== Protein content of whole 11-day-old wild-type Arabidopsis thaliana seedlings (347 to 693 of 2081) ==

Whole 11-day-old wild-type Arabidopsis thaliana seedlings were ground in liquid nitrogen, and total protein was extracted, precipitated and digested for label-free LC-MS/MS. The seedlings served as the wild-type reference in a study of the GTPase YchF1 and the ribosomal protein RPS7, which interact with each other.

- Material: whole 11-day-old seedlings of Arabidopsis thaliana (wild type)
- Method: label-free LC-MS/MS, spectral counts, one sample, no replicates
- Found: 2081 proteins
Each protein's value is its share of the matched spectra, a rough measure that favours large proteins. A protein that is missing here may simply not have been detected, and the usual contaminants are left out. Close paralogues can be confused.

rank	gene	protein	abundance (ppm)
347	XTH7	Probable xyloglucan endotransglucosylase/hydrolase protein 7	670
348	GRF10	14-3-3-like protein GF14 epsilon	670
349	CML13	Probable calcium-binding protein CML13	670
350	BAS1	2-Cys peroxiredoxin BAS1, chloroplastic	670
351	RPI3	Probable ribose-5-phosphate isomerase 3, chloroplastic	670
352	MLP28	MLP-like protein 28	670
353	CHLM	Magnesium protoporphyrin IX methyltransferase, chloroplastic	670
354	AKR2A	Ankyrin repeat domain-containing protein 2A	670
355	RPL9	Large ribosomal subunit protein bL9c	670
356	HSP70-4	Heat shock 70 kDa protein 4	670
357	MLP43	MLP-like protein 43	670
358	GSTF2	Glutathione S-transferase F2	670
359	At1g78820	EP1-like glycoprotein 1	670
360	GAPC2	Glyceraldehyde-3-phosphate dehydrogenase GAPC2, cytosolic	670
361	MPT3	Mitochondrial phosphate carrier protein 3, mitochondrial	670
362	CCT2	T-complex protein 1 subunit beta	670
363	RPT6A	26S proteasome regulatory subunit 8 homolog A	670
364	MOJ9.20	Eukaryotic aspartyl protease family protein	670
365	HEME2	Uroporphyrinogen decarboxylase 2, chloroplastic	670
366	VDAC1	Mitochondrial outer membrane protein porin 1	670
367	CAP1	Cyclase-associated protein 1	670
368	GDH2	Glutamate dehydrogenase 2	670
369	OVA6	Proline--tRNA ligase, chloroplastic/mitochondrial	670
370	NADP-ME2	NADP-dependent malic enzyme 2	670
371	PAB4	Polyadenylate-binding protein 4	670
372	MPA1	Puromycin-sensitive aminopeptidase	670
373	RH3	DEAD-box ATP-dependent RNA helicase 3, chloroplastic	670
374	RH38	DEAD-box ATP-dependent RNA helicase 38	670
375	TIF3B1	Eukaryotic translation initiation factor 3 subunit B	670
376	DXR	1-deoxy-D-xylulose 5-phosphate reductoisomerase, chloroplastic	670
377	At2g20360	NADH dehydrogenase [ubiquinone] 1 alpha subcomplex subunit 9, mitochondrial	670
378	EMB1241	GrpE protein homolog	670
379	UXS3	UDP-glucuronic acid decarboxylase 3	670
380	ACT7	Actin-7	670
381	SBT1.4	Subtilisin-like protease SBT1.4	670
382	At3g23600	Dienelactone hydrolase domain-containing protein	670
383	E1 ALPHA	Pyruvate dehydrogenase E1 component subunit alpha-1, mitochondrial	670
384	MOD1	Enoyl-[acyl-carrier-protein] reductase [NADH], chloroplastic	670
385	PGMP	Phosphoglucomutase, chloroplastic	670
386	RPL23AA	Large ribosomal subunit protein uL23z	670
387	At5g02240	Uncharacterized protein At5g02240	670
388	RPP2B	Large ribosomal subunit protein P2y	670
389	At1g07660	Histone H4	670
390	AT9943_LOCUS14412	(thale cress) hypothetical protein	630
391	RD21A	Cysteine proteinase RD21A	630
392	CBSX3	CBS domain-containing protein CBSX3, mitochondrial	630
393	RPS14A	Small ribosomal subunit protein uS11z	630
394	RPS17B	Small ribosomal subunit protein eS17y	630
395	CXE12	Probable carboxylesterase 12	630
396	RPL14B	Large ribosomal subunit protein eL14y	630
397	psbA	Photosystem II protein D1	630
398	RPL32A	Large ribosomal subunit protein eL32z	630
399	GRF6	14-3-3-like protein G-BOX factor 14 lambda	630
400	ACO4	1-aminocyclopropane-1-carboxylate oxidase 4	630
401	RPL4	Large ribosomal subunit protein uL4c	630
402	RPL15	Large ribosomal subunit protein uL15c	630
403	RAN1	GTP-binding nuclear protein Ran-1	630
404	At1g75280	Isoflavone reductase homolog P3	630
405	RBG8	Glycine-rich RNA-binding protein 8	630
406	AER	NADPH-dependent oxidoreductase 2-alkenal reductase	630
407	SOT16	Cytosolic sulfotransferase 16	630
408	FOLD2	Bifunctional protein FolD 2	630
409	CDSP32	Thioredoxin-like protein CDSP32, chloroplastic	630
410	CCH	Copper transport protein CCH	630
411	PER34	Peroxidase 34	630
412	ERD10	Dehydrin ERD10	630
413	AN1_LOCUS22108	Transaldolase	630
414	IMDH1	3-isopropylmalate dehydrogenase 1, chloroplastic	630
415	THFS	Formate--tetrahydrofolate ligase	630
416	CHC2	Clathrin heavy chain 2	630
417	PRXIIF	Peroxiredoxin-2F, mitochondrial	630
418	GAMMACA2	Gamma carbonic anhydrase 2, mitochondrial	630
419	PATL4	Patellin-4	630
420	BFRUCT3	Acid beta-fructofuranosidase 3, vacuolar	630
421	NTR2	Thioredoxin reductase 2	630
422	TL29	Thylakoid lumenal 29 kDa protein, chloroplastic	630
423	PAD1	Proteasome subunit alpha type-7-A	630
424	ASP2	Aspartate aminotransferase, cytoplasmic isozyme 1	630
425	PAE1	Proteasome subunit alpha type-5-A	630
426	GPX2	Probable glutathione peroxidase 2	630
427	RPL5	Large ribosomal subunit protein uL5c	630
428	AXX17_At1g65710	Rieske domain-containing protein	630
429	A0A178UEU0	Armadillo-like repeats domain-containing protein	630
430	GAPCP1	Glyceraldehyde-3-phosphate dehydrogenase GAPCP1, chloroplastic	630
431	SDH1-1	Succinate dehydrogenase [ubiquinone] flavoprotein subunit 1, mitochondrial	630
432	At3g55410	2-oxoglutarate dehydrogenase, mitochondrial	630
433	At4g18810	NAD(P)-binding Rossmann-fold superfamily protein	630
434	At4g24830	Argininosuccinate synthase, chloroplastic	630
435	PORC	Protochlorophyllide reductase C, chloroplastic	630
436	ASN2	Asparagine synthetase [glutamine-hydrolyzing] 2	630
437	PAP3	Probable plastid-lipid-associated protein 3, chloroplastic	630
438	At5g13450	ATP synthase subunit O, mitochondrial	630
439	APA1	Aspartic proteinase A1	630
440	C24_LOCUS11105	Probable glutamyl endopeptidase, chloroplastic	630
441	AXX17_At2g31620	MGS-like domain-containing protein	630
442	ISPH	4-hydroxy-3-methylbut-2-enyl diphosphate reductase, chloroplastic	630
443	VHA-a3	V-type proton ATPase subunit a3	630
444	At3g62120	Proline--tRNA ligase, cytoplasmic	630
445	PDX11	Pyridoxal 5'-phosphate synthase subunit PDX1.1	630
446	PAP1	Probable plastid-lipid-associated protein 1, chloroplastic	630
447	PER57	Peroxidase 57	630
448	FTSZ2-1	Cell division protein FtsZ homolog 2-1, chloroplastic	630
449	OASC	Cysteine synthase, mitochondrial	630
450	RPL19A	Large ribosomal subunit protein eL19x	580
451	psbD	Photosystem II D2 protein	580
452	CYS1	Cysteine proteinase inhibitor 1	580
453	FBA5	Fructose-bisphosphate aldolase 5, cytosolic	580
454	AT9943_LOCUS1275	aspartate-semialdehyde dehydrogenase	580
455	AT9943_LOCUS14067	(thale cress) hypothetical protein	580
456	TPP2	Tripeptidyl-peptidase 2	580
457	CSY4	Citrate synthase 4, mitochondrial	580
458	LOX1	Linoleate 9S-lipoxygenase 1	580
459	At1g60710	Probable aldo-keto reductase 4	580
460	SHM3	Serine hydroxymethyltransferase 3, chloroplastic	580
461	CCT8	T-complex protein 1 subunit theta	580
462	PKP2	Plastidial pyruvate kinase 2	580
463	TS1	Threonine synthase 1, chloroplastic	580
464	HISN4	Imidazole glycerol phosphate synthase hisHF, chloroplastic	580
465	At4g09670	Uncharacterized oxidoreductase At4g09670	580
466	LHCB1.3/LHCB1.1	Chlorophyll a-b binding protein 1, chloroplastic	580
467	UMK3	UMP-CMP kinase 3	580
468	atpE	ATP synthase epsilon chain, chloroplastic	580
469	rpl2-A	Large ribosomal subunit protein uL2cz/uL2cy	580
470	RPL10A	Large ribosomal subunit protein uL16z	580
471	NDK1	Nucleoside diphosphate kinase 1	580
472	RPL28A	Large ribosomal subunit protein eL28z	580
473	At4g10480	Nascent polypeptide-associated complex subunit alpha-like protein 4	580
474	CRD1	Magnesium-protoporphyrin IX monomethyl ester [oxidative] cyclase, chloroplastic	580
475	psaC	Photosystem I iron-sulfur center	580
476	FSD1	Superoxide dismutase [Fe] 1, chloroplastic	580
477	NDPK3	Nucleoside diphosphate kinase III, chloroplastic/mitochondrial	580
478	RPP0B	Large ribosomal subunit protein uL10y	580
479	CYP18-4	Peptidyl-prolyl cis-trans isomerase CYP18-4	580
480	GDH1	Glycine cleavage system H protein 1, mitochondrial	580
481	RPL22C	Large ribosomal subunit protein eL22y	580
482	T12C14_230	Uncharacterized protein T12C14_230	580
483	DGR2	Protein DUF642 L-GALACTONO-1,4-LACTONE-RESPONSIVE GENE 2	580
484	BGLU21	Beta-glucosidase 21	580
485	RPL17A	Large ribosomal subunit protein uL22z	580
486	UPP	Uracil phosphoribosyltransferase, chloroplastic	580
487	POP2	Gamma-aminobutyrate transaminase POP2, mitochondrial	580
488	RPT4B	26S proteasome regulatory subunit S10B homolog B	580
489	RPS3AA	Small ribosomal subunit protein eS1z	580
490	RPS7A	Small ribosomal subunit protein eS7z	580
491	TIC40	Protein TIC 40, chloroplastic	580
492	ATJ3	Chaperone protein dnaJ 3	580
493	PAE7	Pectin acetylesterase 7	580
494	SDH2-2	Succinate dehydrogenase [ubiquinone] iron-sulfur subunit 2, mitochondrial	580
495	PAC1	Proteasome subunit alpha type-4-A	580
496	STR1	Thiosulfate/3-mercaptopyruvate sulfurtransferase 1, mitochondrial	580
497	At1g12230	transaldolase	580
498	ACO1	Aconitate hydratase 1	580
499	AXX17_At3g47400	Pyruvate kinase	580
500	AT9943_LOCUS15448	(thale cress) hypothetical protein	580
501	EMB2360	Glutathione reductase, chloroplastic	580
502	At2g21250	(thale cress) hypothetical protein	580
503	NTF2	Nuclear transport factor 2	580
504	GSTL3	Glutathione S-transferase L3	580
505	CPK3	Calcium-dependent protein kinase 3	580
506	AGT1	Serine--glyoxylate aminotransferase	580
507	PFP-BETA1	Pyrophosphate--fructose 6-phosphate 1-phosphotransferase subunit beta 1	580
508	ALAAT1	Alanine aminotransferase 1, mitochondrial	580
509	TIF3A1	Eukaryotic translation initiation factor 3 subunit A	540
510	RPE	Ribulose-5-phosphate-3-epimerase, chloroplastic	540
511	At1g29670	GDSL esterase/lipase At1g29670	540
512	ACLB-1	ATP-citrate synthase beta chain protein 1	540
513	AIG2B	Protein AIG2 B	540
514	ACR12	ACT domain-containing protein ACR12	540
515	RPS9B	Small ribosomal subunit protein uS4z	540
516	CCaP1	Cytosolic calcium-binding protein 1	540
517	F15H11.2	At1g70770	540
518	LHCA1	Chlorophyll a-b binding protein 6, chloroplastic	540
519	TUBB5	Tubulin beta-5 chain	540
520	AIM1	Peroxisomal fatty acid beta-oxidation multifunctional protein AIM1	540
521	SKD1	Protein SUPPRESSOR OF K(+) TRANSPORT GROWTH DEFECT 1	540
522	DHAR2	Glutathione S-transferase DHAR2	540
523	PSBR	Photosystem II 10 kDa polypeptide, chloroplastic	540
524	TRXM2	Thioredoxin M2, chloroplastic	540
525	RBP45C	Polyadenylate-binding protein RBP45C	540
526	HOL1	Thiocyanate methyltransferase 1	540
527	RPS13	Small ribosomal subunit protein uS13c	540
528	At1g78830	EP1-like glycoprotein 2	540
529	At2g33210	Chaperonin CPN60-like 1, mitochondrial	540
530	PAP6	Plastid-lipid-associated protein 6, chloroplastic	540
531	PDE334	AT4g32260/F10M6_100	540
532	AIG2LB	AIG2-like protein B	540
533	IMPA2	Importin subunit alpha-2	540
534	VIPP1	Membrane-associated protein VIPP1, chloroplastic	540
535	IDH5	Isocitrate dehydrogenase [NAD] catalytic subunit 5, mitochondrial	540
536	At5g24490	30S ribosomal protein	540
537	GLY3	Persulfide dioxygenase ETHE1 homolog, mitochondrial	540
538	PER30	Peroxidase 30	540
539	CCT6A	T-complex protein 1 subunit zeta 1	540
540	ASNAP2	Alpha-soluble NSF attachment protein 2	540
541	ACCT2	Acetyl-CoA acetyltransferase 2	540
542	DHS2	Phospho-2-dehydro-3-deoxyheptonate aldolase 2, chloroplastic	540
543	FUM1	Fumarate hydratase 1, mitochondrial	540
544	CP29B	RNA-binding protein CP29B, chloroplastic	540
545	F13I12.120	Thylakoid soluble phosphoprotein	540
546	PHOS32	Universal stress protein PHOS32	540
547	FER1	Ferritin-1, chloroplastic	540
548	CP31A	31 kDa ribonucleoprotein, chloroplastic	540
549	RPS20A	Small ribosomal subunit protein uS10z/uS10x	540
550	RPL7C	Large ribosomal subunit protein uL30x	540
551	SAM1	S-adenosylmethionine synthase 1	540
552	accD	Acetyl-coenzyme A carboxylase carboxyl transferase subunit beta, chloroplastic	540
553	At3g24170	Glutathione reductase, cytosolic	540
554	VSR3	Vacuolar-sorting receptor 3	540
555	CCT5	T-complex protein 1 subunit epsilon	540
556	AT9943_LOCUS1391	(thale cress) hypothetical protein	540
557	SPDSYN2	Spermidine synthase 2	540
558	At5g52840	Probable NADH dehydrogenase [ubiquinone] 1 alpha subcomplex subunit 5, mitochondrial	540
559	At5g26280	TRAF-like family protein	540
560	UP3	Stress-response A/B barrel domain-containing protein UP3	540
561	PER12	Peroxidase 12	540
562	RD2	Adenine nucleotide alpha hydrolases-like superfamily protein	540
563	MLP423	MLP-like protein 423	540
564	rps3	Small ribosomal subunit protein uS3c	540
565	At1g27090	(thale cress) hypothetical protein	540
566	GRF3	14-3-3-like protein GF14 psi	540
567	TUBB4	Tubulin beta-4 chain	540
568	TSN1	Ribonuclease TUDOR 1	540
569	RGGB	RGG repeats nuclear RNA binding protein B	490
570	PSAF	Photosystem I reaction center subunit III, chloroplastic	490
571	SAR1B	Small COPII coat GTPase SAR1B	490
572	GRXC2	Glutaredoxin-C2	490
573	At5g19510	Elongation factor 1-beta 2	490
574	RPS11A	Small ribosomal subunit protein uS17z	490
575	CYS6	Cysteine proteinase inhibitor 6	490
576	MP3	Probable steroid-binding protein 3	490
577	EIF2B	Eukaryotic translation initiation factor 2 subunit beta	490
578	CAD5	Cinnamyl alcohol dehydrogenase 5	490
579	PBG1	Proteasome subunit beta type-4	490
580	TIC62	Protein TIC 62, chloroplastic	490
581	EMB3147	EMBRYO DEFECTIVE 3147	490
582	DTC	Mitochondrial dicarboxylate/tricarboxylate transporter DTC	490
583	PMM	Phosphomannomutase	490
584	CCaP2	Cytosolic calcium-binding protein 2	490
585	At4g02530	Thylakoid lumenal 16.5 kDa protein, chloroplastic	490
586	PHB2	Prohibitin-2, mitochondrial	490
587	RPS19C	Small ribosomal subunit protein eS19x	490
588	RPL35A	Large ribosomal subunit protein uL29z	490
589	PVA12	Vesicle-associated protein 1-2	490
590	EIF3G1	Eukaryotic translation initiation factor 3 subunit G	490
591	At3g53560	Uncharacterized protein	490
592	RPS16A	Small ribosomal subunit protein uS9z	490
593	IPP2	Isopentenyl-diphosphate Delta-isomerase II, chloroplastic	490
594	LYSA2	Diaminopimelate decarboxylase 2, chloroplastic	490
595	SBP2	Selenium-binding protein 2	490
596	ATPC	ATP synthase subunit gamma, mitochondrial	490
597	NAP1;1	Nucleosome assembly protein 1;1	490
598	LTA2	Dihydrolipoyllysine-residue acetyltransferase component 4 of pyruvate dehydrogenase complex, chloroplastic	490
599	BGAL8	Beta-galactosidase 8	490
600	At1g16350	Inosine-5'-monophosphate dehydrogenase 2	490
601	PAP4	Probable plastid-lipid-associated protein 4, chloroplastic	490
602	CML27	Probable calcium-binding protein CML27	490
603	LAP2	Leucine aminopeptidase 2, chloroplastic	490
604	At4g22670	FAM10 family protein At4g22670	490
605	At1g33590	Leucine-rich repeat (LRR) family protein	490
606	PAA1	Proteasome subunit alpha type-6-A	490
607	CAO	Signal recognition particle 43 kDa protein, chloroplastic	490
608	AT9943_LOCUS3390	3-phosphoshikimate 1-carboxyvinyltransferase	490
609	At2g20630	protein-serine/threonine phosphatase	490
610	AXX17_At5g38180	Uncharacterized protein	490
611	At5g43830	DUF3700 domain-containing protein	490
612	PGDH2	D-3-phosphoglycerate dehydrogenase 2, chloroplastic	490
613	A0A097PPH7	Carbohydrate-binding-like fold protein	490
614	EIF4B2	Eukaryotic translation initiation factor 4B2	490
615	BGLC1	Glycosyl hydrolase family protein	490
616	EMB1144	Chorismate synthase, chloroplastic	490
617	NAD-ME2	NAD-dependent malic enzyme 2, mitochondrial	490
618	CARB	Carbamoyl phosphate synthase arginine-specific large chain, chloroplastic	490
619	At2g40660	Nucleic acid-binding, OB-fold-like protein	490
620	EIF(ISO)4G1	Eukaryotic translation initiation factor isoform 4G-1	490
621	EMB1467	NADH dehydrogenase [ubiquinone] iron-sulfur protein 1, mitochondrial	490
622	C24_LOCUS8841	K Homology domain-containing protein	490
623	PREP1	Presequence protease 1, chloroplastic/mitochondrial	490
624	IPMS1	2-isopropylmalate synthase 1, chloroplastic	490
625	CYFBP	Fructose-1,6-bisphosphatase, cytosolic	490
626	At5g08530	NADH dehydrogenase [ubiquinone] flavoprotein 1, mitochondrial	490
627	GLX1	Lactoylglutathione lyase GLX1	490
628	PAG1	Proteasome subunit alpha type-3	490
629	ISPG	4-hydroxy-3-methylbut-2-en-1-yl diphosphate synthase (ferredoxin), chloroplastic	490
630	CIP1	COP1-interactive protein 1	490
631	GER3	Germin-like protein subfamily 3 member 3	490
632	LHCB2.2	Chlorophyll a-b binding protein 2.2, chloroplastic	490
633	CRT2	Calreticulin-2	450
634	AN1_LOCUS15811	(thale cress) hypothetical protein	450
635	PBF1	Proteasome subunit beta type-1	450
636	ARF1	ADP-ribosylation factor 1	450
637	TCTP1	Translationally-controlled tumor protein 1	450
638	DBP	Remorin	450
639	AKR2B	Ankyrin repeat domain-containing protein 2B	450
640	GPX6	Probable phospholipid hydroperoxide glutathione peroxidase 6, mitochondrial	450
641	RPS7B	Small ribosomal subunit protein eS7y	450
642	APXT	L-ascorbate peroxidase T, chloroplastic	450
643	RGP2	UDP-arabinopyranose mutase 2	450
644	RPL27AC	Large ribosomal subunit protein uL15x	450
645	GSH1	Glutamate--cysteine ligase, chloroplastic	450
646	AXX17_At4g16080	Bet v I/Major latex protein domain-containing protein	450
647	At3g63540	Thylakoid lumenal 19 kDa protein, chloroplastic	450
648	PSBO2	Oxygen-evolving enhancer protein 1-2, chloroplastic	450
649	VHA-G1	V-type proton ATPase subunit G1	450
650	RPL27C	Large ribosomal subunit protein eL27x	450
651	RPL10AB	Large ribosomal subunit protein uL1y	450
652	THI1	Thiamine thiazole synthase, chloroplastic	450
653	At1g73230	Nascent polypeptide-associated complex subunit beta	450
654	RRF	Ribosome-recycling factor, chloroplastic	450
655	RPS12A	Small ribosomal subunit protein eS12z	450
656	RPL13	Large ribosomal subunit protein uL13c	450
657	MSBP1	Membrane steroid-binding protein 1	450
658	CSP2	Cold shock protein 2	450
659	PER32	Peroxidase 32	450
660	RPS18A	Small ribosomal subunit protein uS13z/uS13y/uS13x	450
661	BTF3	Basic transcription factor 3	450
662	RBCS-1B	Ribulose bisphosphate carboxylase small subunit 1B, chloroplastic	450
663	CYTB5-E	Cytochrome b5 isoform E	450
664	RPL12A	Large ribosomal subunit protein uL11z	450
665	RPS24B	Small ribosomal subunit protein eS24y	450
666	FBA1	Fructose-bisphosphate aldolase 1, chloroplastic	450
667	GAPA2	Glyceraldehyde-3-phosphate dehydrogenase GAPA2, chloroplastic	450
668	CPN60B2	Chaperonin 60 subunit beta 2, chloroplastic	450
669	PAB1	Proteasome subunit alpha type-2-A	450
670	RPS25E	Small ribosomal subunit protein eS25w	450
671	SSU1	3-isopropylmalate dehydratase small subunit 1	450
672	COX6B-1	Cytochrome c oxidase subunit 6b-1	450
673	ESM1	GDSL esterase/lipase ESM1	450
674	HHL1	Protein HHL1, chloroplastic	450
675	PBA1	Proteasome subunit beta type-6	450
676	RPL21A	Large ribosomal subunit protein eL21z/eL21y	450
677	LHCA4	Chlorophyll a-b binding protein 4, chloroplastic	450
678	C24_LOCUS274	Peptidase A1 domain-containing protein	450
679	PAP85	Vicilin-like seed storage protein At3g22640	450
680	PDH2	Pyruvate dehydrogenase E1 component subunit beta-1, mitochondrial	450
681	ALDH5F1	Succinate-semialdehyde dehydrogenase, mitochondrial	450
682	ACBP4	Acyl-CoA-binding domain-containing protein 4	450
683	CCT4	T-complex protein 1 subunit delta	450
684	At1g18070	T10F20.8 protein	450
685	UGD2	UDP-glucose 6-dehydrogenase 2	450
686	CAD7	Cinnamyl alcohol dehydrogenase 7	450
687	XTH4	Xyloglucan endotransglucosylase/hydrolase protein 4	450
688	DSK2A	Ubiquitin domain-containing protein DSK2a	450
689	ALDH2C4	Aldehyde dehydrogenase family 2 member C4	450
690	At4g16260	Probable glucan endo-1,3-beta-glucosidase At4g16260	450
691	PAP26	Bifunctional purple acid phosphatase 26	450
692	FKBP19	Peptidyl-prolyl cis-trans isomerase FKBP19, chloroplastic	450
693	ALDH10A8	Aminoaldehyde dehydrogenase ALDH10A8, chloroplastic	450